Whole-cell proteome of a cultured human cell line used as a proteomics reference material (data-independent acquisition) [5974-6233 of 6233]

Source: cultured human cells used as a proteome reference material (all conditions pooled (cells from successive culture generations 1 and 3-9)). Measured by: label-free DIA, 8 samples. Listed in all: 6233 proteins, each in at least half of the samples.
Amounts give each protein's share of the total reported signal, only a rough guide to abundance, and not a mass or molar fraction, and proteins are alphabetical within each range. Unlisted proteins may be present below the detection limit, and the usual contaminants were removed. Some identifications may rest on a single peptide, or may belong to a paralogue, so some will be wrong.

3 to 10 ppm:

| gene | protein name |
| --- | --- |
| ABL2 | Tyrosine-protein kinase ABL2 |
| APAF1 | Apoptotic protease-activating factor 1 |
| ASPM | Abnormal spindle-like microcephaly-associated protein |
| BICD1 | Protein bicaudal D homolog 1 |
| CBX2 | Chromobox protein homolog 2 |
| CDK5RAP2 | CDK5 regulatory subunit-associated protein 2 |
| CENPH | Centromere protein H |
| CHAC2 | Glutathione-specific gamma-glutamylcyclotransferase 2 |
| CRTC3 | CREB-regulated transcription coactivator 3 |
| D2HGDH | D-2-hydroxyglutarate dehydrogenase, mitochondrial |
| DCUN1D3 | DCN1-like protein 3 |
| DNAJC21 | DnaJ homolog subfamily C member 21 |
| ETV3 | ETS translocation variant 3 |
| GIT2 | ARF GTPase-activating protein GIT2 |
| GPR180 | Integral membrane protein GPR180 |
| GTF2H5 | General transcription factor IIH subunit 5 |
| HELZ2 | 3'-5' exoribonuclease HELZ2 |
| HERC1 | Probable E3 ubiquitin-protein ligase HERC1 |
| HLA-E | HLA class I histocompatibility antigen, alpha chain E |
| HMGN3 | High mobility group nucleosome-binding domain-containing protein 3 |
| IGSF3 | Immunoglobulin superfamily member 3 |
| ISG20 | Interferon-stimulated gene 20 kDa protein |
| ITSN1 | Intersectin-1 |
| MBD1 | Methyl-CpG-binding domain protein 1 |
| MGRN1 | E3 ubiquitin-protein ligase MGRN1 |
| MT-CO3 | Cytochrome c oxidase subunit 3 |
| NEBL | Nebulette |
| PANK2 | Pantothenate kinase 2, mitochondrial |
| PDSS2 | All trans-polyprenyl-diphosphate synthase PDSS2 |
| PHKA2 | Phosphorylase b kinase regulatory subunit alpha, liver isoform |
| PTPRG | Receptor-type tyrosine-protein phosphatase gamma |
| RNF10 | E3 ubiquitin-protein ligase RNF10 |
| SBF2 | Myotubularin-related protein 13 |
| SH3D19 | SH3 domain-containing protein 19 |
| SIN3B | Paired amphipathic helix protein Sin3b |
| SLC25A35 | Solute carrier family 25 member 35 |
| SLC29A2 | Equilibrative nucleoside transporter 2 |
| SLC36A4 | Neutral amino acid uniporter 4 |
| SLC9A1 | Sodium/hydrogen exchanger 1 |
| SMARCAL1 | SWI/SNF-related matrix-associated actin-dependent regulator of chromatin subfamily A-like protein 1 |
| SNX24 | Sorting nexin-24 |
| SOWAHC | Ankyrin repeat domain-containing protein SOWAHC |
| SRGAP1 | SLIT-ROBO Rho GTPase-activating protein 1 |
| STARD4 | StAR-related lipid transfer protein 4 |
| SYNJ2BP | Synaptojanin-2-binding protein |
| TBPL1 | TATA box-binding protein-like 1 |
| THAP12 | 52 kDa repressor of the inhibitor of the protein kinase |
| TRMT61B | tRNA (adenine(58)-N(1))-methyltransferase, mitochondrial |
| TTC4 | Tetratricopeptide repeat protein 4 |
| URGCP | Up-regulator of cell proliferation |
| WDR83 | WD repeat domain-containing protein 83 |
| ZNF320/ZNF845 | Zinc finger protein 320 |
| ZNF800 | Zinc finger protein 800 |

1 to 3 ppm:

| symbol | protein |
| --- | --- |
| ABHD6 | Monoacylglycerol lipase ABHD6 |
| ACKR3 | Atypical chemokine receptor 3 |
| ACTL8 | Actin-like protein 8 |
| AGAP1 | Arf-GAP with GTPase, ANK repeat and PH domain-containing protein 1 |
| AGTPBP1 | Cytosolic carboxypeptidase 1 |
| AIG1 | Androgen-induced gene 1 protein |
| ALAS1 | 5-aminolevulinate synthase, non-specific, mitochondrial |
| ALG13 | UDP-N-acetylglucosamine transferase subunit ALG13 |
| AMOTL2 | Angiomotin-like protein 2 |
| ANAPC13 | Anaphase-promoting complex subunit 13 |
| AP1S3 | AP-1 complex subunit sigma-3 |
| AP4B1 | AP-4 complex subunit beta-1 |
| APBB2 | Amyloid beta precursor protein binding family B member 2 |
| APOBEC3C | DNA dC->dU-editing enzyme APOBEC-3C |
| ARHGEF9/SPATA13/ARHGEF4 | Rho guanine nucleotide exchange factor 9 |
| ATXN7L3 | Ataxin-7-like protein 3 |
| BARGIN | Bargin |
| BCKDK | Branched-chain alpha-ketoacid dehydrogenase kinase |
| BCL9 | B-cell CLL/lymphoma 9 protein |
| BIRC5 | Baculoviral IAP repeat-containing protein 5 |
| BIRC7 | Baculoviral IAP repeat-containing protein 7 |
| BLTP3A | Bridge-like lipid transfer protein family member 3A |
| BORCS7 | BLOC-1-related complex subunit 7 |
| BRCA1 | Breast cancer type 1 susceptibility protein |
| BUB1 | Mitotic checkpoint serine/threonine-protein kinase BUB1 |
| C11orf52 | Uncharacterized protein C11orf52 |
| C14orf119 | Uncharacterized protein C14orf119 |
| C18orf21 | UPF0711 protein C18orf21 |
| C2orf69 | Mitochondrial protein C2orf69 |
| CALCOCO1 | Calcium-binding and coiled-coil domain-containing protein 1 |
| CASP7 | Caspase-7 |
| CCDC186 | Coiled-coil domain-containing protein 186 |
| CDC20 | Cell division cycle protein 20 homolog |
| CDC42EP1 | Cdc42 effector protein 1 |
| CDR2 | Cerebellar degeneration-related protein 2 |
| CENPN | Centromere protein N |
| CEP170B | Centrosomal protein of 170 kDa protein B |
| CEP78 | Centrosomal protein of 78 kDa |
| CEP85 | Centrosomal protein of 85 kDa |
| CFAP36 | Cilia- and flagella-associated protein 36 |
| CHPF2 | Chondroitin sulfate glucuronyltransferase |
| CKAP2 | Cytoskeleton-associated protein 2 |
| CKAP2L | Cytoskeleton-associated protein 2-like |
| COBLL1 | Cordon-bleu protein-like 1 |
| CTCF | Transcriptional repressor CTCF |
| CYP4F12 | Cytochrome P450 4F12 |
| DCAF16 | DDB1- and CUL4-associated factor 16 |
| DCUN1D4 | DCN1-like protein 4 |
| DDB2 | DNA damage-binding protein 2 |
| DDX60 | Probable ATP-dependent RNA helicase DDX60 |
| DENND3 | DENN domain-containing protein 3 |
| DHRS1 | Dehydrogenase/reductase SDR family member 1 |
| DHX40 | Probable ATP-dependent RNA helicase DHX40 |
| DPP8 | Dipeptidyl peptidase 8 |
| DVL2 | Segment polarity protein dishevelled homolog DVL-2 |
| ECHDC3 | Enoyl-CoA hydratase domain-containing protein 3, mitochondrial |
| EIF4EBP2 | Eukaryotic translation initiation factor 4E-binding protein 2 |
| EPB41L4B | Band 4.1-like protein 4B |
| EPC1 | Enhancer of polycomb homolog 1 |
| EPG5 | Ectopic P granules protein 5 homolog |
| ERICH1 | Glutamate-rich protein 1 |
| EXT2 | Exostosin-2 |
| F2RL1 | Proteinase-activated receptor 2 |
| FAAP24 | Fanconi anemia core complex-associated protein 24 |
| FAM117B | Protein FAM117B |
| FASTKD1 | FAST kinase domain-containing protein 1, mitochondrial |
| FGFR1OP2 | FGFR1 oncogene partner 2 |
| FIRRM | FIGNL1-interacting regulator of recombination and mitosis |
| FOXO3 | Forkhead box protein O3 |
| GABARAP | Gamma-aminobutyric acid receptor-associated protein |
| GABRP | Gamma-aminobutyric acid receptor subunit pi |
| GPR108 | Protein GPR108 |
| GRB14 | Growth factor receptor-bound protein 14 |
| GTSE1 | G2 and S phase-expressed protein 1 |
| GUF1 | Translation factor GUF1, mitochondrial |
| HAUS1 | HAUS augmin-like complex subunit 1 |
| HERPUD1 | Homocysteine-responsive endoplasmic reticulum-resident ubiquitin-like domain member 1 protein |
| HMGN5 | High mobility group nucleosome-binding domain-containing protein 5 |
| HMGXB4 | HMG domain-containing protein 4 |
| IFT22 | Intraflagellar transport protein 22 homolog |
| INTS15 | Integrator complex subunit 15 |
| IRF5 | Interferon regulatory factor 5 |
| KALRN | Kalirin |
| KCNK1 | Potassium channel subfamily K member 1 |
| KNL1 | Outer kinetochore KNL1 complex subunit KNL1 |
| LAMA5 | Laminin subunit alpha-5 |
| LMBRD1 | Lysosomal cobalamin transport escort protein LMBD1 |
| LRCH3 | DISP complex protein LRCH3 |
| LRRC58 | Leucine-rich repeat-containing protein 58 |
| LRRC8E | Volume-regulated anion channel subunit LRRC8E |
| MAP1LC3A | Microtubule-associated protein 1 light chain 3 alpha |
| MAPK6 | Mitogen-activated protein kinase 6 |
| MFSD9 | Major facilitator superfamily domain-containing protein 9 |
| MLLT6 | Protein AF-17 |
| MSL1 | Male-specific lethal 1 homolog |
| MT2A/MT1G/MT1X | Metallothionein-2 |
| NAPEPLD | N-acyl-phosphatidylethanolamine-hydrolyzing phospholipase D |
| NAV2 | Neuron navigator 2 |
| NAV3 | Neuron navigator 3 |
| NCAPD3 | Condensin-2 complex subunit D3 |
| NCK2 | Cytoplasmic protein NCK2 |
| NCKIPSD | NCK-interacting protein with SH3 domain |
| NEK3 | Serine/threonine-protein kinase Nek3 |
| NOS1AP | Carboxyl-terminal PDZ ligand of neuronal nitric oxide synthase protein |
| OSBPL2 | Oxysterol-binding protein-related protein 2 |
| OXLD1 | Oxidoreductase-like domain-containing protein 1 |
| PAGR1 | PAXIP1-associated glutamate-rich protein 1 |
| PCGF5 | Polycomb group RING finger protein 5 |
| PCLAF | PCNA-associated factor |
| PCSK9 | Proprotein convertase subtilisin/kexin type 9 |
| PEX6 | Peroxisomal ATPase PEX6 |
| PHLDB3 | Pleckstrin homology-like domain family B member 3 |
| PIEZO1 | Piezo-type mechanosensitive ion channel component 1 |
| PJA2 | E3 ubiquitin-protein ligase Praja-2 |
| PKIB | cAMP-dependent protein kinase inhibitor beta |
| PLEKHA2 | Pleckstrin homology domain-containing family A member 2 |
| PLEKHA7 | Pleckstrin homology domain-containing family A member 7 |
| PNISR | Arginine/serine-rich protein PNISR |
| POLR2M | DNA-directed RNA polymerase II subunit GRINL1A |
| POLR3G | DNA-directed RNA polymerase III subunit RPC7 |
| PXK | PX domain-containing protein kinase-like protein |
| QSER1 | Glutamine and serine-rich protein 1 |
| RBKS | Ribokinase |
| RBP1 | Retinol-binding protein 1 |
| RC3H1 | Roquin-1 |
| RLIM | E3 ubiquitin-protein ligase RLIM |
| RNASEL | 2-5A-dependent ribonuclease |
| RNF187 | E3 ubiquitin-protein ligase RNF187 |
| RNGTT | mRNA-capping enzyme |
| SCML2 | Sex comb on midleg-like protein 2 |
| SDHAF2 | Succinate dehydrogenase assembly factor 2, mitochondrial |
| SEC11C | Signal peptidase complex catalytic subunit SEC11C |
| SHFL | Shiftless antiviral inhibitor of ribosomal frameshifting protein |
| SLC36A1 | Proton-coupled amino acid transporter 1 |
| SLC37A3 | Sugar phosphate exchanger 3 |
| SLC39A9 | Zinc transporter ZIP9 |
| SPTSSB | Serine palmitoyltransferase small subunit B |
| SRSF8 | Serine/arginine-rich splicing factor 8 |
| STRADA | STE20-related kinase adapter protein alpha |
| TAB2 | TGF-beta-activated kinase 1 and MAP3K7-binding protein 2 |
| TBC1D2 | TBC1 domain family member 2A |
| TEAD1 | Transcriptional enhancer factor TEF-1 |
| TEP1 | Telomerase protein component 1 |
| TIMELESS | Protein timeless homolog |
| TIPIN | TIMELESS-interacting protein |
| TMCC3 | Transmembrane and coiled-coil domain protein 3 |
| TMEM128 | Transmembrane protein 128 |
| TMEM59 | Transmembrane protein 59 |
| TNRC6B | Trinucleotide repeat-containing gene 6B protein |
| TPK1 | Thiamine pyrophosphokinase 1 |
| TRIM13 | E3 ubiquitin-protein ligase TRIM13 |
| TRPS1 | Zinc finger transcription factor Trps1 |
| TSPAN31 | Tetraspanin-31 |
| TSPAN9 | Tetraspanin-9 |
| TTC12 | Tetratricopeptide repeat protein 12 |
| TTC28 | Tetratricopeptide repeat protein 28 |
| UIMC1 | BRCA1-A complex subunit RAP80 |
| USP34 | Ubiquitin carboxyl-terminal hydrolase 34 |
| VAMP4 | Vesicle-associated membrane protein 4 |
| VARS2 | Valine--tRNA ligase, mitochondrial |
| VEZF1 | Vascular endothelial zinc finger 1 |
| WDR89 | WD repeat-containing protein 89 |
| WWC2 | Protein WWC2 |
| ZEB1 | Zinc finger E-box-binding homeobox 1 |
| ZMAT2 | Zinc finger matrin-type protein 2 |
| ZNF121/ZNF852 | Zinc finger protein 121 |
| ZNF22 | Zinc finger protein 22 |
| ZNF740 | Zinc finger protein 740 |

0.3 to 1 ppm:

| gene | protein name |
| --- | --- |
| ABL1 | Tyrosine-protein kinase ABL1 |
| AMBRA1 | Activating molecule in BECN1-regulated autophagy protein 1 |
| ASH1L | Histone-lysine N-methyltransferase ASH1L |
| B3GALT5 | Beta-1,3-galactosyltransferase 5 |
| CRIPT | Cysteine-rich PDZ-binding protein |
| DCAF11 | DDB1- and CUL4-associated factor 11 |
| FAM210B | Protein FAM210B, mitochondrial |
| FOXA1 | Hepatocyte nuclear factor 3-alpha |
| FOXJ3 | Forkhead box protein J3 |
| FOXP1 | Forkhead box protein P1 |
| GSTM1/GSTM4 | Glutathione S-transferase Mu 1 |
| HHEX | Hematopoietically-expressed homeobox protein HHEX |
| IFT20 | Intraflagellar transport protein 20 homolog |
| ING1 | Inhibitor of growth protein 1 |
| KAT8 | Histone acetyltransferase KAT8 |
| LRRC15 | Leucine-rich repeat-containing protein 15 |
| MELTF | Melanotransferrin |
| MSC | Musculin |
| MTERF4 | Transcription termination factor 4, mitochondrial |
| MTX3 | Metaxin-3 |
| NFRKB | Nuclear factor related to kappa-B-binding protein |
| NINJ1 | Ninjurin-1 |
| PHACTR2 | Phosphatase and actin regulator 2 |
| PHF21A | PHD finger protein 21A |
| SLC20A2 | Sodium-dependent phosphate transporter 2 |
| SLC25A26 | Mitochondrial S-adenosylmethionine carrier protein |
| TEX2 | Testis-expressed protein 2 |
| TRMT10A | tRNA methyltransferase 10 homolog A |
| TROAP | Tastin |
| TUT1 | Speckle targeted PIP5K1A-regulated poly(A) polymerase |
| VIM | Vimentin |
| YBEY | Endoribonuclease YbeY |
| ZNF197 | Zinc finger protein 197 |
| ZYG11B | Protein zyg-11 homolog B |

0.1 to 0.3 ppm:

| gene | protein name |
| --- | --- |
| MICALL1 | MICAL-like protein 1 |
| SOX4 | Transcription factor SOX-4 |
| TAPBPL | Tapasin-related protein |
| ZNF106 | Zinc finger protein 106 |

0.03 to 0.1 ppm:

| gene | protein name |
| --- | --- |
| SPICE1 | Spindle and centriole-associated protein 1 |